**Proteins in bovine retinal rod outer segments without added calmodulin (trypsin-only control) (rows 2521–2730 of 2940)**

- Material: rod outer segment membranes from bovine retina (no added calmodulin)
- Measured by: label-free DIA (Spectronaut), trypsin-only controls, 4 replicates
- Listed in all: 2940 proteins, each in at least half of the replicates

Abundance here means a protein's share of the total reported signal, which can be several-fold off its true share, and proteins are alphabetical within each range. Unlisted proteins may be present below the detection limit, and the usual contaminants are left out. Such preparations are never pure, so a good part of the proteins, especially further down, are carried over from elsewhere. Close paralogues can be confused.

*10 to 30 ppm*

| Gene name | Accession | Description |
| --- | --- | --- |
| A0A3Q1N245 | A0A3Q1N245 |  |
| ABCA9 | F1MYN4 | ATP binding cassette subfamily A member 9 |
| ABCB7 | A0A3Q1MAA0 | Iron-sulfur clusters transporter ABCB7, mitochondrial |
| ADPGK | A2VE47 | ADP-dependent glucokinase |
| AGAP3 | A0A3Q1MUK5 | ArfGAP with GTPase domain, ankyrin repeat and PH domain 3 |
| ALS2 | A0A3Q1M3S1 | Alsin |
| AMIGO1 | A7MBK2 | Amphoterin-induced protein 1 |
| ANKIB1 | F1MDC0 | Ankyrin repeat and IBR domain-containing protein 1 |
| ANKRD46 | Q3SX00 | Ankyrin repeat domain-containing protein 46 |
| ANP32B | Q3SZC6 | Acidic leucine-rich nuclear phosphoprotein 32 family member B |
| AP1M1 | Q2KJ81 | AP-1 complex subunit mu-1 |
| AP3M2 | E1B763 | AP-3 complex subunit mu-2 |
| APOA4 | Q32PJ2 | Apolipoprotein A-IV |
| APRT | Q56JW4 | Adenine phosphoribosyltransferase |
| ARHGEF12 | A0A3Q1MN47 | Rho guanine nucleotide exchange factor 12 |
| ARHGEF7 | A0A3Q1M662 | Rho guanine nucleotide exchange factor 7 |
| B3GLCT | F1MKA0 | Beta-1,3-glucosyltransferase |
| BCKDHA | P11178 | 2-oxoisovalerate dehydrogenase subunit alpha, mitochondrial |
| BDH2 | Q3T046 | Dehydrogenase/reductase SDR family member 6 |
| BLTP1 | A0A3Q1M9E6 | Bridge-like lipid transfer protein family member 1 |
| BRSK1 | F1MXK4 | BR serine/threonine kinase 1 |
| BTBD17 | E1B9Y0 | BTB domain containing 17 |
| BZW1 | F1MZK4 | Basic leucine zipper and W2 domains 1 |
| CCDC28A | F1MJ64 | Coiled-coil domain containing 28A |
| CCZ1 | Q0VD30 | Vacuolar fusion protein CCZ1 homolog |
| CFL2 | Q148F1 | Cofilin-2 |
| CLTRN | Q0VCT4 | Collectrin |
| CNKSR2 | F1N773 | Connector enhancer of kinase suppressor of Ras 2 |
| CORO2B | A0A3Q1MRD3 | Coronin |
| CRELD2 | Q2KIT5 | Protein disulfide isomerase CRELD2 |
| CRIP2 | Q0VFX8 | Cysteine-rich protein 2 |
| CSNK1G1 | A7E3X2 | Casein kinase I isoform gamma-1 |
| CSRP1 | Q3MHY1 | Cysteine and glycine-rich protein 1 |
| CYP2D14 | Q01361 | Cytochrome P450 2D14 |
| DDX5 | A0A3Q1M155 | Probable ATP-dependent RNA helicase DDX5 |
| DLG3 | A0A3Q1LYJ6 | Discs large MAGUK scaffold protein 3 |
| DYNC2H1 | E1BAY6 | Cytoplasmic dynein 2 heavy chain 1 |
| E1BCE0 | E1BCE0 |  |
| EDC4 | A0A3Q1M752 | Enhancer of mRNA-decapping protein 4 |
| EIF3H | Q56JZ5 | Eukaryotic translation initiation factor 3 subunit H |
| ELMO2 | A4FUD6 | Engulfment and cell motility protein 2 |
| ELMOD1 | Q0IIE6 | ELMO domain-containing protein 1 |
| ENOPH1 | Q0VD27 | Enolase-phosphatase E1 |
| ERBIN | A0A3Q1LS66 | Erbin |
| ERC1 | A0A3Q1LTK7 | ELKS/RAB6-interacting/CAST family member 1 |
| ERC2 | A0A3Q1LK41 | ELKS/RAB6-interacting/CAST family member 2 |
| F6QD94 | F6QD94 |  |
| FADS2 | A4FV48 | Acyl-CoA 6-desaturase |
| FAIM | Q0IIF6 | Fas apoptotic inhibitory molecule 1 |
| FAR1 | A0A3Q1NJQ0 | Fatty acyl-CoA reductase |
| FARP1 | F1MFC6 | FERM, ARHGEF and pleckstrin domain-containing protein 1 |
| FERMT2 | A7MB21 | FERM domain containing kindlin 2 |
| FGG | F1MGU7 | Fibrinogen gamma chain |
| FIBCD1 | E1BDM4 | Fibrinogen C domain containing 1 |
| FYN | A0JNB0 | Tyrosine-protein kinase Fyn |
| G3N0S9 | G3N0S9 | Sushi domain-containing protein |
| GABRA3 | P10064 | Gamma-aminobutyric acid receptor subunit alpha-3 |
| GIT1 | A0A3Q1M7Q3 | GIT ArfGAP 1 |
| GK | Q0IID9 | Glycerol kinase |
| GLMN | E1BA27 | Glomulin, FKBP associated protein |
| GLMP | Q0P5L7 | Glycosylated lysosomal membrane protein |
| GRID2 | G3MZJ2 | Glutamate receptor |
| GRK5 | P43249 | G protein-coupled receptor kinase 5 |
| GRM8 | A0A3Q1LJN2 | Glutamate metabotropic receptor 8 |
| GTF2I | A7MB80 | General transcription factor II-I |
| H2AZ1/H2AZ2 | P0C0S4 | Histone H2A.Z |
| HGSNAT | A0A3Q1MIE9 | Heparan-alpha-glucosaminide N-acetyltransferase |
| HIBCH | Q2HJ73 | 3-hydroxyisobutyryl-CoA hydrolase, mitochondrial |
| HIP1R | F1MUI0 | Huntingtin-interacting protein 1-related protein |
| HNRNPL | E1BIB4 | Heteroous nuclear ribonucleoprotein L |
| HOOK1 | A0A3Q1M428 | Hook microtubule tethering protein 1 |
| HP | Q2TBU0 | Haptoglobin |
| HSDL1 | A5PJF6 | Inactive hydroxysteroid dehydrogenase-like protein 1 |
| HUWE1 | E1BNY9 | E3 ubiquitin-protein ligase HUWE1 |
| IARS1 | A7MBC5 | Isoleucine--tRNA ligase, cytoplasmic |
| IBA57 | E1BC94 | Iron-sulfur cluster assembly factor IBA57, mitochondrial |
| IFT27 | Q0VCN3 | Intraflagellar transport protein 27 homolog |
| INPP4B | A0A3Q1LSR1 | phosphatidylinositol-3,4-bisphosphate 4-phosphatase |
| IQGAP1 | A0A3Q1MIB0 | Ras GTPase-activating-like protein IQGAP1 |
| ITPR1 | F1MX21 | Inositol 1,4,5-trisphosphate receptor |
| KCNA4 | Q05037 | Potassium voltage-gated channel subfamily A member 4 |
| LOC511425 | E1BGS2 | Acyl-CoA dehydrogenase family member 10 |
| LONP1 | Q59HJ6 | Lon protease homolog, mitochondrial |
| LONP2 | Q3SX23 | Lon protease homolog 2, peroxisomal |
| LSS | A0A3Q1MK38 | Terpene cyclase/mutase family member |
| LYAR | Q58DA3 | Cell growth-regulating nucleolar protein |
| MAP1LC3B | O41515 | Microtubule-associated protein 1 light chain 3 beta |
| MAP2K7 | A0A3Q1LMF7 | Dual specificity mitogen-activated protein kinase kinase 7 |
| MATR3 | F1MXI4 | Matrin-3 |
| ME2 | A0A3Q1MWG7 | Malic enzyme |
| MINK1 | A0A3Q1LKG0 | non-specific serine/threonine protein kinase |
| MKRN2 | Q2YDI8 | E3 ubiquitin-protein ligase makorin-2 |
| MOXD1 | A0A3Q1N9J3 | Monooxygenase DBH like 1 |
| MRPS23 | A0A3Q1M7M3 | Small ribosomal subunit protein mS23 |
| MSH2 | Q3MHE4 | DNA mismatch repair protein Msh2 |
| MTCL3 | E1BGU5 | MTCL family member 3 |
| NAXD | E1BNQ4 | ATP-dependent (S)-NAD(P)H-hydrate dehydratase |
| NDUFA1 | Q02377 | NADH dehydrogenase [ubiquinone] 1 alpha subcomplex subunit 1 |
| NPTX1 | E1BIM6 | Neuronal pentraxin 1 |
| NTPCR | F1MM52 | Nucleoside-triphosphatase, cancer-related |
| NUBP2 | Q3MHY6 | Cytosolic Fe-S cluster assembly factor NUBP2 |
| OSBP | E1BPW1 | Oxysterol-binding protein |
| OSBPL1A | A0A3Q1MG93 | Oxysterol-binding protein |
| OXCT1 | A0A3Q1LIX4 | Succinyl-CoA:3-ketoacid-coenzyme A transferase |
| OXSR1 | F1MYV9 | Serine/threonine-protein kinase OSR1 |
| PALS2 | F1MU05 | Protein associated with LIN7 2, MAGUK p55 family member |
| PCYT1A | A0A3Q1M4Q5 | choline-phosphate cytidylyltransferase |
| PDGFRB | A0A3Q1N3Z8 | Platelet-derived growth factor receptor beta |
| PFKFB2 | P26285 | 6-phosphofructo-2-kinase/fructose-2,6-bisphosphatase 2 |
| PICALM | A0A3Q1LJ93 | Phosphatidylinositol binding clathrin assembly protein |
| PLBD2 | Q2KIY5 | Putative phospholipase B-like 2 |
| PNPT1 | E1BIQ0 | Polyribonucleotide nucleotidyltransferase 1, mitochondrial |
| POFUT2 | F1MPI4 | GDP-fucose protein O-fucosyltransferase 2 |
| PPA2 | A0A3Q1LXA8 | inorganic diphosphatase |
| PPFIA2 | A0A3Q1LTJ4 | PTPRF interacting protein alpha 2 |
| PPP1CA | Q3T0E7 | Serine/threonine-protein phosphatase PP1-alpha catalytic subunit |
| PPP1R2 | F1MTZ0 | Protein phosphatase 1 regulatory inhibitor subunit 2 |
| PPP2R5D | F1N1S8 | Serine/threonine-protein phosphatase 2A 56 kDa regulatory subunit |
| PPP5C | F1N719 | Serine/threonine-protein phosphatase |
| PRRT2 | G3N2W2 | PAXIP1 associated glutamate rich protein 1 |
| PSMB3 | P33672 | Proteasome subunit beta type-3 |
| PTK7 | F1MWK8 | Inactive tyrosine-protein kinase 7 |
| PTPRJ | A0A3Q1M6K1 | Receptor-type tyrosine-protein phosphatase eta |
| RETREG2 | F1MUR7 | Reticulophagy regulator family member 2 |
| RIC8B | A0A3Q1M1B3 | Synembryn |
| RO60 | F1MIZ7 | RNA-binding protein RO60 |
| ROBO2 | A0A3Q1MJK7 | Roundabout guidance receptor 2 |
| ROR2 | E1BC57 | Receptor tyrosine kinase like orphan receptor 2 |
| RPS17 | A0A140T832 | Small ribosomal subunit protein eS17 |
| SCN2A | E1BHR8 | Sodium channel protein |
| SCO1 | A1A4J8 | Protein SCO1 homolog, mitochondrial |
| SCRIB | A0A3Q1LUY1 | Protein scribble homolog |
| SDC3 | F1MP76 | Syndecan |
| SEC61A2 | Q2KHX4 | Protein transport protein Sec61 subunit alpha isoform 2 |
| SHH | F1MM97 | Hedgehog protein |
| SLC31A1 | A6QR68 | Copper transport protein |
| SLC39A12 | Q08E40 | Zinc transporter ZIP12 |
| SLC41A3 | A0A3Q1LNZ9 | Solute carrier family 41 member |
| SLCO1B3 | A0A3Q1LW09 | Solute carrier organic anion transporter family member |
| SMAD2 | Q1W668 | Mothers against decapentaplegic homolog 2 |
| SMARCC2 | A0A3Q1LVW2 | SWI/SNF related, matrix associated, actin dependent regulator of chromatin subfamily c member 2 |
| SNX17 | Q5EA77 | Sorting nexin-17 |
| SPTB | F1MKE9 | Spectrin beta chain |
| SRGAP3 | A0A3Q1NI70 | SLIT-ROBO Rho GTPase activating protein 3 |
| SRPRA | Q3MHE8 | Signal recognition particle receptor subunit alpha |
| STRN3 | A5D7H2 | Striatin-3 |
| TAGLN | Q9TS87 | Transgelin |
| TBC1D24 | Q29RJ2 | TBC1 domain family member 24 |
| THNSL1 | F1MBE1 | Threonine synthase like 1 |
| TIPRL | A0A3Q1MI24 | TIP41-like protein |
| TM9SF1 | A4IFE9 | Transmembrane 9 superfamily member 1 |
| TRAF3 | E1BBH2 | TNF receptor-associated factor |
| TRAP1 | Q2TBI4 | Heat shock protein 75 kDa, mitochondrial |
| TRAPPC4 | Q2TBL9 | Trafficking protein particle complex subunit 4 |
| TRPM1 | F1MPU3 | Transient receptor potential cation channel subfamily M member 1 |
| TRPM3 | F1MQI6 | Transient receptor potential cation channel subfamily M member 3 |
| TTC21B | A7MB60 | Tetratricopeptide repeat protein 21B |
| UBA2 | A0A3Q1MG31 | SUMO-activating enzyme subunit 2 |
| UBA3 | A0A3Q1M200 | NEDD8-activating enzyme E1 catalytic subunit |
| UCHL3 | Q2TBG8 | Ubiquitin carboxyl-terminal hydrolase isozyme L3 |
| UFM1 | Q2KJG2 | Ubiquitin-fold modifier 1 |
| USH1C | Q3MHQ0 | Harmonin |
| VGF | P86435 | Neurosecretory protein VGF |
| VPS11 | A0A3Q1NH51 | Vacuolar protein sorting-associated protein 11 homolog |
| XPNPEP1 | Q1JPJ2 | Xaa-Pro aminopeptidase 1 |
| YEATS4 | Q32LE1 | YEATS domain-containing protein 4 |
| YIPF2 | A7MB97 | Protein YIPF |
| YPEL2 | Q2YDI3 | Protein yippee-like 2 |

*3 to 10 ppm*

| Gene name | Accession | Description |
| --- | --- | --- |
| A0A3Q1M828 | A0A3Q1M828 |  |
| AFDN | A0A3Q1LN46 | Afadin |
| ARCN1 | P53619 | Coatomer subunit delta |
| BCAT1 | A0A3Q1ML78 | Branched-chain-amino-acid aminotransferase |
| BTBD8 | E1BNE4 | BTB domain containing 8 |
| CAB39 | Q29RI6 | Calcium-binding protein 39 |
| CACNB3 | Q9MZL3 | Voltage-dependent L-type calcium channel subunit beta-3 |
| CARHSP1 | Q2NKU4 | Calcium regulated heat stable protein 1 |
| COPZ1 | P35604 | Coatomer subunit zeta-1 |
| CORO1B | H7BWW0 | Coronin |
| CYP7B1 | E1BAX6 | 25/26-hydroxycholesterol 7alpha-hydroxylase |
| DAGLA | E1BBV2 | Diacylglycerol lipase-alpha |
| DMXL1 | E1BL55 | Dmx like 1 |
| DOCK3 | A0A3Q1M4Z4 | Dedicator of cytokinesis 3 |
| EEF1E1 | Q3SZ15 | Eukaryotic translation elongation factor 1 epsilon-1 |
| EIF3B | A7MB16 | Eukaryotic translation initiation factor 3 subunit B |
| FAS | P51867 | Tumor necrosis factor receptor superfamily member 6 |
| FLNC | A0A3Q1LU35 | Filamin C |
| GBA2 | F1MND2 | Non-lysosomal glucosylceramidase |
| HNRNPA3 | E1BEG2 | Heterogeneous nuclear ribonucleoprotein A3 |
| HNRNPUL2 | E1BNQ9 | Heterogeneous nuclear ribonucleoprotein U-like protein 2 |
| IGF2BP2 | A0A3Q1MM04 | Insulin-like growth factor 2 mRNA-binding protein 2 |
| KIF1B | A0A3Q1LRB7 | Kinesin family member 1B |
| KPNA6 | Q0V7M0 | Importin subunit alpha-7 |
| MEGF8 | E1BPS6 | Multiple epidermal growth factor-like domains protein 8 |
| MICU1 | Q0IIL1 | Calcium uptake protein 1, mitochondrial |
| MUL1 | E1BGD5 | Mitochondrial ubiquitin ligase activator of NFKB 1 |
| NFS1 | A5PKG4 | Cysteine desulfurase |
| NRXN2 | A0A3Q1M376 | Neurexin-2 |
| PHF24 | E1BJ48 | PHD finger protein 24 |
| PLCD3 | E1BJE0 | Phosphoinositide phospholipase C |
| POLR2B | A5PJW8 | DNA-directed RNA polymerase II subunit RPB2 |
| PXMP2 | Q2KIY1 | Peroxisomal membrane protein 2 |
| QARS1 | Q3MHH4 | Glutamine--tRNA ligase |
| SH3GLB1 | Q32LM0 | Endophilin-B1 |
| SUCLG2 | Q3MHX5 | Succinate--CoA ligase [GDP-forming] subunit beta, mitochondrial |
| TBCD | Q28205 | Tubulin-specific chaperone D |
| TENM3 | A0A3Q1LVP8 | Teneurin-3 |
| TWF1 | Q56JV6 | Twinfilin-1 |
| TXNRD1 | O62768 | Thioredoxin reductase 1, cytoplasmic |
| VPS28 | Q3T178 | Vacuolar protein sorting-associated protein 28 homolog |
| ZDHHC2 | G3MXF3 | Palmitoyltransferase |